**Human HEK293T lysate proteins captured by oligophosphorylated versus monophosphorylated NME1 (position 94) bait**

NME1 (nucleoside diphosphate kinase A) transfers phosphate from ATP to nucleoside diphosphates through a phosphohistidine intermediate on His118. Recombinant NME1 carrying a phosphoserine at position 94 was made by genetic code expansion. Its pyrophosphorylated form, incubated with ATP, extends its own modification into an oligophosphate chain of up to six phosphates. The oligophosphorylated and monophosphorylated baits were immobilized and incubated with HEK293T cell lysate in buffer with 150 mM NaCl, and the bound proteins were eluted and identified.

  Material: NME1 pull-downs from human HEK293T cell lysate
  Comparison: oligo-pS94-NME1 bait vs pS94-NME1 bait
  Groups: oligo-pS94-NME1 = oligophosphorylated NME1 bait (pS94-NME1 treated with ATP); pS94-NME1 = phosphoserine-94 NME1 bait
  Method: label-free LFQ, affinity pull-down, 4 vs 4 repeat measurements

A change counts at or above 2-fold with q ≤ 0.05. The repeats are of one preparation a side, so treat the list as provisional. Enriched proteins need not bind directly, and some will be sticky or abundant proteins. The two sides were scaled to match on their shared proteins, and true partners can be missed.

Of 2107 proteins tested, 37 were enriched.

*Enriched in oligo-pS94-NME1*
  PRPF40A (Pre-mRNA-processing factor 40 homolog A); 7.4-fold, 4/4 agree
  RBM25 (RNA-binding protein 25); 3.9-fold, 4/4 agree
  DHX30 (ATP-dependent RNA helicase DHX30); 3.3-fold, 4/4 agree
  NSF (Vesicle-fusing ATPase); 3.3-fold, 4/4 agree
  PPA1 (Inorganic pyrophosphatase); 3.2-fold, 4/4 agree
  RPA1 (Replication protein A 70 kDa DNA-binding subunit); 2.9-fold, 4/4 agree
  SFSWAP (Splicing factor, suppressor of white-apricot homolog); 2.6-fold, 4/4 agree
  RBM39 (RNA-binding protein 39); 2.4-fold, 4/4 agree
  RBM12B (RNA-binding protein 12B); 2.4-fold, 4/4 agree
  TRA2B (Transformer-2 protein homolog beta); 2.3-fold, 4/4 agree
  CHORDC1 (Cysteine and histidine-rich domain-containing protein 1); 2.2-fold, 3/3 agree
  CLINT1 (Clathrin interactor 1); 2.2-fold, 4/4 agree
  TPR (Nucleoprotein TPR); 2.1-fold, 4/4 agree
  PAFAH1B1 (Platelet-activating factor acetylhydrolase IB subunit beta); 2.1-fold, 3/3 agree
  SART1 (U4/U6.U5 tri-snRNP-associated protein 1); 2.1-fold, 4/4 agree
  SSBP1 (Single-stranded DNA-binding protein, mitochondrial); 2.1-fold, 4/4 agree
  RCC2 (Protein RCC2); 2.1-fold, 4/4 agree
  TXLNA (Alpha-taxilin); 2.1-fold, 4/4 agree
  LTV1 (Protein LTV1 homolog); 2.1-fold, 4/4 agree
  NUFIP2 (FMR1-interacting protein NUFIP2); 2.1-fold, 4/4 agree
  DCTPP1 (dCTP pyrophosphatase 1); 2-fold, 4/4 agree

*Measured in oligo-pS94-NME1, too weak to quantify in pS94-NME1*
  DDX41 (Probable ATP-dependent RNA helicase DDX41); 4/4 replicates
  MYL12A/MYL12B (Myosin regulatory light chain 12A); 4/4 replicates
  SUB1 (Activated RNA polymerase II transcriptional coactivator p15); 4/4 replicates
  CWC27 (Spliceosome-associated protein CWC27 homolog); 4/4 replicates
  SREK1 (Splicing regulatory glutamine/lysine-rich protein 1); 4/4 replicates
  SRPK1 (SRSF protein kinase 1); 4/4 replicates
  DYRK1A (Dual specificity tyrosine-phosphorylation-regulated kinase 1A); 4/4 replicates
  TYSND1 (Peroxisomal leader peptide-processing protease); 4/4 replicates
  TIMM13 (Mitochondrial import inner membrane translocase subunit Tim13); 4/4 replicates
  MTIF2 (Translation initiation factor IF-2, mitochondrial); 4/4 replicates
  SAC3D1 (SAC3 domain-containing protein 1); 4/4 replicates
  SNIP1 (Smad nuclear-interacting protein 1); 4/4 replicates
  AP2S1 (AP-2 complex subunit sigma); 4/4 replicates
  CWC22 (Pre-mRNA-splicing factor CWC22 homolog); 4/4 replicates
  PABPN1 (Polyadenylate-binding protein 2); 4/4 replicates
  PNISR (Arginine/serine-rich protein PNISR); 4/4 replicates

Many of the preferred binders of the oligophosphorylated bait are RNA-binding and splicing proteins with arginine/serine-rich or lysine-rich stretches, such as TRA2B, RBM39, RBM25, SREK1 and SFSWAP, together with the SR-protein kinase SRPK1. Positively charged stretches like these could plausibly attract a polyanionic phosphate chain. The binding was measured in lysate in vitro and does not show which of these contacts occur in intact cells.